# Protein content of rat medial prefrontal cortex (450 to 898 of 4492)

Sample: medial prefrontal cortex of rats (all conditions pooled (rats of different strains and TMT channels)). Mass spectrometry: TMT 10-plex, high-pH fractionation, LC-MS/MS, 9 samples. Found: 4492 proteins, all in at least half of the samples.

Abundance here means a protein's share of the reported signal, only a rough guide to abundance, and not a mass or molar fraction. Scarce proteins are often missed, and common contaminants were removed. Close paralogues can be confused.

| gene | accession | abundance (%) |
| --- | --- | --- |
| Reep5 | B2RZ37 | 0.04 |
| Etfb | Q68FU3 | 0.04 |
| Ahsa1 | B0BN63 | 0.04 |
| Ca2 | P27139 | 0.04 |
| Actr3 | Q4V7C7 | 0.04 |
| Nnt | Q5BJZ3 | 0.04 |
| Cdc42 | A0A0G2JSM8 | 0.04 |
| Vps35 | G3V8A5 | 0.04 |
| Gars1 | Q5I0G4 | 0.039 |
| Dpysl3 | Q62952 | 0.039 |
| Shank1 | Q9WV48 | 0.039 |
| Septin4 | A0A096MJN4 | 0.039 |
| Vps29 | B2RZ78 | 0.039 |
| Dlg3 | Q62936 | 0.039 |
| Prdx6 | O35244 | 0.039 |
| Eif3a | Q1JU68 | 0.039 |
| Actr1b | B2RYJ7 | 0.039 |
| Bin1 | O08839 | 0.039 |
| Map4 | A0A0G2JW88 | 0.039 |
| Trap1 | Q5XHZ0 | 0.039 |
| Itpr1 | P29994 | 0.038 |
| Ryr2 | B0LPN4 | 0.038 |
| Pabpc1 | Q9EPH8 | 0.038 |
| Idh1 | P41562 | 0.038 |
| Shank2 | Q9QX74 | 0.038 |
| Rps6 | P62755 | 0.038 |
| Cfl2 | M0RC65 | 0.038 |
| C3 | P01026 | 0.038 |
| Wdr7 | Q9ERH3 | 0.037 |
| Rps3 | P62909 | 0.037 |
| Ctnnb1 | Q9WU82 | 0.037 |
| Ctbp1 | Q9Z2F5 | 0.037 |
| Ndufb9 | B2RYW3 | 0.037 |
| Adh5 | P12711 | 0.037 |
| Ppm1a | P20650 | 0.037 |
| Ganab | D3ZAN3 | 0.037 |
| Seh1l | D4A3X0 | 0.036 |
| Ndufs7 | Q5RJN0 | 0.036 |
| Dglucy | D4A9W3 | 0.036 |
| Grin1 | P35439 | 0.036 |
| Mtarc2 | O88994 | 0.036 |
| Pcmt1 | P22062 | 0.036 |
| Gpd2 | P35571 | 0.036 |
| Tmsb4x | P62329 | 0.036 |
| Cpne6 | D4ACG7 | 0.036 |
| Coro1c | G3V624 | 0.036 |
| Glod4 | Q5I0D1 | 0.036 |
| Sirpa | P97710 | 0.036 |
| Rab2a | P05712 | 0.036 |
| Srsf1 | D4A9L2 | 0.036 |
| Uqcrfs1 | P20788 | 0.036 |
| Nrcam | P97686 | 0.036 |
| P11517 | P11517 | 0.036 |
| Lin7a | Q9Z250 | 0.036 |
| Grm5 | P31424 | 0.036 |
| Tubb4a | B4F7C2 | 0.036 |
| Usp5 | D3ZVQ0 | 0.036 |
| Rgs7 | P49803 | 0.036 |
| Rpl4 | P50878 | 0.036 |
| Gpm6a | Q812E9 | 0.035 |
| Afg3l2 | F1LN92 | 0.035 |
| Septin7 | Q9WVC0 | 0.035 |
| Sbf1 | M0RAP5 | 0.035 |
| Hnrnph1 | Q8VHV7 | 0.035 |
| Rasal1 | D3ZHY9 | 0.035 |
| Sh3gl1 | O35964 | 0.035 |
| Suclg1 | P13086 | 0.035 |
| Atp8a1 | F1LUT4 | 0.035 |
| Hint1 | P62959 | 0.035 |
| Rpl12 | P23358 | 0.035 |
| Cend1 | Q5FVI4 | 0.035 |
| Rpl35a | P04646 | 0.035 |
| Gng2 | M0RBJ0 | 0.035 |
| Vps52 | O55166 | 0.035 |
| Zwint | Q8VIL3 | 0.035 |
| Slc6a11 | P31647 | 0.035 |
| Slc4a10 | Q80ZA5 | 0.034 |
| Omg | F7EYB9 | 0.034 |
| Ctnna2 | D4A6H8 | 0.034 |
| Acad9 | B1WC61 | 0.034 |
| Anxa5 | P14668 | 0.034 |
| Ndufb3l1 | M0RA24 | 0.034 |
| Etl4 | M0R5H1 | 0.034 |
| Scrn1 | Q6AY84 | 0.034 |
| Cttn | Q66HL2 | 0.034 |
| Cox5b | P12075 | 0.034 |
| Calb1 | P07171 | 0.034 |
| Pi4ka | O08662 | 0.034 |
| Dlst | Q01205 | 0.034 |
| Psmd3 | Q5U2S7 | 0.034 |
| Lancl2 | Q68FQ9 | 0.034 |
| Ndufs4 | Q5XIF3 | 0.034 |
| Septin3 | Q9WU34 | 0.034 |
| Gphn | Q03555 | 0.034 |
| Adam22 | M0R5P8 | 0.033 |
| Ugp2 | Q4V8I9 | 0.033 |
| Akap5 | P24587 | 0.033 |
| Cul3 | B5DF89 | 0.033 |
| Flot1 | Q9Z1E1 | 0.033 |
| Ndufa5 | Q63362 | 0.033 |
| Hyou1 | Q63617 | 0.033 |
| Pvalb | P02625 | 0.033 |
| Mag | G3V9B3 | 0.033 |
| Phyhip | Q568Z9 | 0.033 |
| Eif5a | Q3T1J1 | 0.033 |
| Ogt | P56558 | 0.033 |
| Pgm2l1 | D3Z955 | 0.032 |
| Fabp3 | P07483 | 0.032 |
| Nono | Q5FVM4 | 0.032 |
| Pdhx | A0A0G2JZH8 | 0.032 |
| Psmd11 | F1LMZ8 | 0.032 |
| Pak1 | P35465 | 0.032 |
| Ctnnd2 | F1M787 | 0.032 |
| Acot9 | Q5U2X8 | 0.032 |
| Ckap5 | F1M949 | 0.032 |
| Rtn1 | Q64548 | 0.032 |
| Prdx3 | Q9Z0V6 | 0.032 |
| Pa2g4 | Q6AYD3 | 0.032 |
| Gad2 | Q05683 | 0.032 |
| Wars1 | Q6P7B0 | 0.032 |
| Cask | Q62915 | 0.031 |
| G6pdx | P05370 | 0.031 |
| Cldn11 | Q99P82 | 0.031 |
| Cotl1 | B0BNA5 | 0.031 |
| Klc1 | P37285 | 0.031 |
| Cyrib | B2GUZ9 | 0.031 |
| Atl1 | Q6PST4 | 0.031 |
| Scn2a | P04775 | 0.031 |
| Gnb5 | P62882 | 0.031 |
| Ndufs6 | D3ZCZ9 | 0.031 |
| Aak1 | P0C1X8 | 0.031 |
| Khsrp | Q99PF5 | 0.031 |
| Cyfip1 | D4A8H8 | 0.031 |
| Epb41l2 | D3ZDT1 | 0.031 |
| Gabbr2 | O88871 | 0.031 |
| Ctsd | P24268 | 0.031 |
| Rims1 | A0A0G2K708 | 0.031 |
| Rps2 | P27952 | 0.031 |
| Gsk3b | P18266 | 0.031 |
| Dpp3 | O55096 | 0.03 |
| Ndufs8 | B0BNE6 | 0.03 |
| Myh11 | Q63862 | 0.03 |
| Rpl7 | P05426 | 0.03 |
| Bpnt1 | Q9Z1N4 | 0.03 |
| Arhgap1 | D4A6C5 | 0.03 |
| Cdc37 | Q63692 | 0.03 |
| Purb | Q68A21 | 0.03 |
| Pgam1 | P25113 | 0.03 |
| Ptk2b | P70600 | 0.03 |
| Nherf1 | Q9JJ19 | 0.03 |
| Pafah1b1 | P63004 | 0.03 |
| A0A140TAA1 | A0A140TAA1 | 0.03 |
| Prkar1a | P09456 | 0.03 |
| Sec31a | Q9Z2Q1 | 0.03 |
| Dync1li1 | Q9QXU8 | 0.03 |
| Hnrnpdl | Q3SWU3 | 0.03 |
| Bzw1 | Q6P7P5 | 0.03 |
| Gsn | Q68FP1 | 0.03 |
| Sorbs2 | O35413 | 0.03 |
| Opcml | P32736 | 0.03 |
| Tmem11 | B0BN86 | 0.03 |
| Psma1 | P18420 | 0.03 |
| Coro1b | O89046 | 0.03 |
| Stx7 | O70257 | 0.03 |
| Uso1 | P41542 | 0.03 |
| Tars1 | Q5XHY5 | 0.029 |
| Atp1b3 | Q63377 | 0.029 |
| Ndufb10 | D4A0T0 | 0.029 |
| Git1 | Q9Z272 | 0.029 |
| Septin8 | B0BNF1 | 0.029 |
| Pcsk1n | Q9QXU9 | 0.029 |
| Adap1 | O88768 | 0.029 |
| Vcan | Q9ERB4 | 0.029 |
| Lamc1 | F1MAA7 | 0.029 |
| Cap1 | Q08163 | 0.029 |
| Hadh | Q9WVK7 | 0.029 |
| Gripap1 | Q9JHZ4 | 0.029 |
| Elob | P62870 | 0.029 |
| Rufy3 | Q5FVJ0 | 0.029 |
| Lap3 | Q68FS4 | 0.029 |
| Ahcyl1 | B5DFN2 | 0.028 |
| Dstn | Q7M0E3 | 0.028 |
| Agl | D4AEH9 | 0.028 |
| Ndufs2 | Q641Y2 | 0.028 |
| Ndufa7 | A9UMV9 | 0.028 |
| Rph3a | P47709 | 0.028 |
| Sgip1 | P0DJJ3 | 0.028 |
| Dpysl4 | Q62951 | 0.028 |
| Etfa | P13803 | 0.028 |
| Dlgap1 | P97836 | 0.028 |
| Ehd3 | Q8R491 | 0.028 |
| Arf5 | P84083 | 0.028 |
| Ncdn | O35095 | 0.028 |
| Tpm1 | P04692 | 0.028 |
| Prdx5 | Q9R063 | 0.028 |
| Ddah1 | O08557 | 0.028 |
| Snx5 | B1H267 | 0.028 |
| Rps3a | P49242 | 0.028 |
| Ubr4 | Q2TL32 | 0.028 |
| Msn | O35763 | 0.028 |
| Ssb | P38656 | 0.028 |
| Psmd2 | Q4FZT9 | 0.028 |
| Rhoa | P61589 | 0.028 |
| Eif4g1 | D4AD15 | 0.028 |
| Rtn4 | Q9JK11 | 0.027 |
| Ivd | P12007 | 0.027 |
| Kcnma1 | Q62976 | 0.027 |
| Wasf1 | Q5BJU7 | 0.027 |
| Gdap1 | D4A5X7 | 0.027 |
| Ptprz1 | Q62656 | 0.027 |
| Plaa | P54319 | 0.027 |
| Dync1i1 | Q63100 | 0.027 |
| Arpc4 | B2RZ72 | 0.027 |
| Lama5 | F1MAN8 | 0.027 |
| Ppme1 | Q4FZT2 | 0.027 |
| Dpp6 | P46101 | 0.027 |
| Hgs | Q9JJ50 | 0.027 |
| Ppp2r5d | F1MAA3 | 0.027 |
| Psmc2 | Q63347 | 0.027 |
| Mtcl3 | D4A0A1 | 0.027 |
| Cul2 | A0A0G2K761 | 0.027 |
| Gsto1 | Q9Z339 | 0.027 |
| Negr1 | Q9Z0J8 | 0.027 |
| Lta4h | P30349 | 0.026 |
| Ndufa2 | D3ZS58 | 0.026 |
| Rab3gap2 | Q5U1Z0 | 0.026 |
| Kars1 | Q5XIM7 | 0.026 |
| Rpl13a | P35427 | 0.026 |
| Ppp5c | P53042 | 0.026 |
| Ppp1cb | P62142 | 0.026 |
| Eif3c | B5DFC8 | 0.026 |
| Cracdl | D3ZBU7 | 0.026 |
| Eif4b | Q5RKG9 | 0.026 |
| Cops4 | Q68FS2 | 0.026 |
| Ak3 | P29411 | 0.026 |
| Oga | Q8VIJ5 | 0.026 |
| Flot2 | Q9Z2S9 | 0.026 |
| Mpc1 | P63031 | 0.026 |
| Mthfd1l | B2GUZ3 | 0.026 |
| Prkaca | P27791 | 0.026 |
| Cttnbp2 | Q2IBD4 | 0.026 |
| Ppp2r2a | P36876 | 0.025 |
| Ube2v2 | Q7M767 | 0.025 |
| Hpx | P20059 | 0.025 |
| Eif4h | Q5XI72 | 0.025 |
| Sptb | A0A140UHX6 | 0.025 |
| Rapgef2 | F1M386 | 0.025 |
| Adss | D4AEP0 | 0.025 |
| Grb2 | P62994 | 0.025 |
| Ykt6 | Q5EGY4 | 0.025 |
| Itih3 | Q63416 | 0.025 |
| Rap1b | Q62636 | 0.025 |
| Acy1a | Q6AYS7 | 0.025 |
| Unc13a | Q62768 | 0.025 |
| Psat1 | A0A0G2K931 | 0.025 |
| Snx2 | B2RYP4 | 0.025 |
| Nrn1 | O08957 | 0.025 |
| Ndufv2 | P19234 | 0.025 |
| Ndrg2 | Q8VBU2 | 0.025 |
| Lrrc59 | Q5RJR8 | 0.025 |
| Syncrip | M0R735 | 0.025 |
| Ppp3cb | P20651 | 0.025 |
| Rtcb | Q6AYT3 | 0.025 |
| Pacs1 | O88588 | 0.025 |
| Tln1 | G3V852 | 0.025 |
| Caskin1 | Q8VHK2 | 0.025 |
| Gnb2 | P54313 | 0.025 |
| Csde1 | P18395 | 0.025 |
| Pde1b | Q01066 | 0.025 |
| Ddx39b/Ddx39a | Q63413 | 0.024 |
| Tst | P24329 | 0.024 |
| Eps15l1 | D3ZJR1 | 0.024 |
| Hmgcs1 | P17425 | 0.024 |
| Cadm2 | Q1WIM2 | 0.024 |
| Cep170b | D4A1G8 | 0.024 |
| Tardbp | I6L9G6 | 0.024 |
| Atp1b2 | P13638 | 0.024 |
| Rps10 | P63326 | 0.024 |
| Rab7a | P09527 | 0.024 |
| Ndufb7 | D3ZLT1 | 0.024 |
| Tcp1 | P28480 | 0.024 |
| Prep | O70196 | 0.024 |
| Hip1r | F1LML7 | 0.024 |
| Myef2 | D4AEI5 | 0.024 |
| Kif21a | D3ZYN2 | 0.024 |
| Vdac3 | Q9R1Z0 | 0.024 |
| Anp32a | P49911 | 0.024 |
| Gria3 | G3V8Y9 | 0.024 |
| Arrb1 | P29066 | 0.024 |
| Shank3 | Q9JLU4 | 0.024 |
| Septin2 | Q91Y81 | 0.024 |
| Prps1 | P60892 | 0.024 |
| Pabpc4 | G3V9N0 | 0.024 |
| Rras2 | Q5BJU0 | 0.024 |
| Snx3 | Q5U211 | 0.024 |
| Ap1b1 | P52303 | 0.023 |
| Strn | P70483 | 0.023 |
| Inpp4a | Q62784 | 0.023 |
| Ndufa10 | Q561S0 | 0.023 |
| Dpp10 | Q6Q629 | 0.023 |
| Cops6 | D3ZI16 | 0.023 |
| Psd | Q9ESQ7 | 0.023 |
| Ppa1 | F7EPH4 | 0.023 |
| Rab35 | Q5U316 | 0.023 |
| Sars1 | Q6P799 | 0.023 |
| Ctsb | P00787 | 0.023 |
| Flna | C0JPT7 | 0.023 |
| Rars1 | P40329 | 0.023 |
| Nsfl1c | O35987 | 0.023 |
| Bdh1 | P29147 | 0.023 |
| Itsn1 | Q9WVE9 | 0.023 |
| Ensa | P60841 | 0.023 |
| Ahnak | A0A0G2JU96 | 0.023 |
| Prkacb | P68182 | 0.023 |
| Prepl | Q5HZA6 | 0.023 |
| Ptpn11 | P41499 | 0.023 |
| Acp1 | P41498 | 0.022 |
| Slc8a1 | Q01728 | 0.022 |
| Cd59 | P27274 | 0.022 |
| Aldh4a1 | P0C2X9 | 0.022 |
| Smap1 | M0RC57 | 0.022 |
| Sgtb | Q80W98 | 0.022 |
| Camk1d | F1LVR4 | 0.022 |
| Rpl6 | P21533 | 0.022 |
| Rab12 | P35284 | 0.022 |
| Nipsnap2 | Q5RK08 | 0.022 |
| Lypla2 | Q9QYL8 | 0.022 |
| Sh3bgrl3 | B2RZ27 | 0.022 |
| Iqsec1 | A0A0G2JUG7 | 0.022 |
| Abr | A0A0G2JTR4 | 0.022 |
| Arhgap32 | F1MAK3 | 0.022 |
| Arfgef1 | D4A631 | 0.022 |
| Gng3 | G3V8K2 | 0.022 |
| Abi1 | Q9QZM5 | 0.022 |
| Ncs1 | P62168 | 0.022 |
| Snd1 | Q66X93 | 0.022 |
| Iars2 | A0A0G2K261 | 0.022 |
| Acsbg1 | Q924N5 | 0.022 |
| Cox6c2 | P11951 | 0.022 |
| Prkcsh | B1WC34 | 0.022 |
| Slc27a1 | P97849 | 0.022 |
| Hadhb | Q60587 | 0.022 |
| Esd | B0BNE5 | 0.022 |
| Dnajc6 | D4A0I5 | 0.022 |
| Etfdh | Q6UPE1 | 0.022 |
| Timm9 | Q9WV97 | 0.022 |
| Suclg2 | F1LPV8 | 0.022 |
| Eno2 | P07323 | 0.022 |
| Hnrnpd | Q9JJ54 | 0.022 |
| St13 | P50503 | 0.022 |
| Ptk2 | O35346 | 0.021 |
| Xpnpep1 | O54975 | 0.021 |
| Mtx2 | Q5U1Z9 | 0.021 |
| Pip4k2c | O88370 | 0.021 |
| Dnajb1 | B0K030 | 0.021 |
| 6430548M08Rikl | D4A3C2 | 0.021 |
| Gja1 | P08050 | 0.021 |
| Prkce | P09216 | 0.021 |
| Nars1 | F1LPV0 | 0.021 |
| Dctn3 | D4A1B8 | 0.021 |
| Pnp | P85973 | 0.021 |
| Ppp1r12a | Q10728 | 0.021 |
| Arfgap1 | Q62848 | 0.021 |
| Dbnl | Q9JHL4 | 0.021 |
| Mobp | Q63327 | 0.021 |
| Aqp4 | P47863 | 0.021 |
| Gspt1 | Q6AYD5 | 0.021 |
| Napa | P54921 | 0.021 |
| Arhgap44 | F1LQX4 | 0.021 |
| Rogdi | Q4V7D2 | 0.021 |
| Grm2 | P31421 | 0.021 |
| Camkk2 | F1LPT4 | 0.021 |
| Csnk2b | P67874 | 0.021 |
| Wdr47 | G3V9M3 | 0.021 |
| Exoc8 | O54924 | 0.021 |
| Lonp1 | Q924S5 | 0.021 |
| Vcpip1 | Q8CF97 | 0.021 |
| Pdxk | O35331 | 0.021 |
| Uqcrb | B2RYS2 | 0.021 |
| Aldh5a1 | P51650 | 0.021 |
| Apeh | P13676 | 0.021 |
| Arpc3 | B2GV73 | 0.021 |
| Agap3 | A0A0G2JZ83 | 0.021 |
| Tom1l2 | A0A0G2K9L2 | 0.021 |
| Rpl32 | P62912 | 0.021 |
| Pcca | P14882 | 0.021 |
| Snx6 | B5DEY8 | 0.021 |
| Srgap2 | D4A208 | 0.021 |
| Rps18 | P62271 | 0.021 |
| Arl3 | P37996 | 0.021 |
| Nrxn3 | Q07310 | 0.021 |
| Ube2o | F1M403 | 0.021 |
| Pip4k2b | O88377 | 0.021 |
| Fermt2 | Q5XI19 | 0.02 |
| Rpl23 | P62832 | 0.02 |
| Maoa | P21396 | 0.02 |
| Nid2 | B5DFC9 | 0.02 |
| Anxa7 | Q6IRJ7 | 0.02 |
| Prkca | P05696 | 0.02 |
| Lrrc7 | P70587 | 0.02 |
| Crk | Q63768 | 0.02 |
| Pip5k1c | Q5I6B8 | 0.02 |
| Ddx1 | Q641Y8 | 0.02 |
| Arhgef2 | Q5FVC2 | 0.02 |
| Otub1 | B2RYG6 | 0.02 |
| Cycs | P62898 | 0.02 |
| Sh3bgrl | B5DFD8 | 0.02 |
| Dnajc11 | B1WBY5 | 0.02 |
| Psmd13 | B0BN93 | 0.02 |
| Cd47 | P97829 | 0.02 |
| Mapre1 | Q66HR2 | 0.02 |
| Hdlbp | Q9Z1A6 | 0.02 |
| Rps19 | P17074 | 0.02 |
| Ubap2l | E9PTR4 | 0.02 |
| Numbl | A1L1I3 | 0.02 |
| Ppp1r9b | O35274 | 0.02 |
| Ctnna1 | Q5U302 | 0.02 |
| A1m | Q63041 | 0.02 |
| Dync1li2 | Q62698 | 0.02 |
| Prkcd | P09215 | 0.02 |
| Svip | P0C0A9 | 0.02 |
| Dynll1 | P63170 | 0.02 |
| Plxna1 | D3Z981 | 0.02 |
| Psmb1 | P18421 | 0.02 |
| Coro2b | F1LMV9 | 0.02 |
| Pcdh1 | A0A0G2K6T9 | 0.02 |
| Ppfia2 | F1M8A4 | 0.02 |
| Cdv3 | Q5XIM5 | 0.02 |
| Phactr1 | P62024 | 0.019 |
| Mtch2 | A0A0G2K459 | 0.019 |
| Rps27 | Q71TY3 | 0.019 |
| Slk | O08815 | 0.019 |
| Txn | P11232 | 0.019 |
| Eif2s1 | P68101 | 0.019 |
| Ndufa9 | Q5BK63 | 0.019 |
| Ahcyl2 | D3ZWL6 | 0.019 |
| Hprt1 | P27605 | 0.019 |
| Mt3 | P37361 | 0.019 |
| Neto1 | D4AAD6 | 0.019 |
| Echs1 | P14604 | 0.019 |
| Dlg1 | Q62696 | 0.019 |
| Slc12a2 | E9PTX9 | 0.019 |
| Dnaja2 | O35824 | 0.019 |
| Vps26b | B1WBS4 | 0.019 |
| Sptbn4 | A0A0G2K677 | 0.019 |
| Trim2 | D3ZQG6 | 0.019 |
| Hpcal4 | P35332 | 0.019 |
| Rapgef4 | Q9Z1C7 | 0.019 |
| Hp | P06866 | 0.019 |